**carB2 Carbamoyl phosphate synthase large chain, Clostridioides difficile**

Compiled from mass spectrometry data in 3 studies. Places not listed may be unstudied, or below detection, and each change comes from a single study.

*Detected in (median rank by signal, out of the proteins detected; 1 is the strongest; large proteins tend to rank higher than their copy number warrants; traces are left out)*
* cultured cells (Clostridioides difficile with Agathobacter rectalis): no. 560 of 1700 (1 study)
* cultured cells: no. 1000 of 1600 (3 studies, 480 to 1100)

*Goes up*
* Clostridioides difficile 630 grown anaerobically in mGAM medium | co-culture with Agathobacter rectalis vs mono-culture | 2.3× (n=4)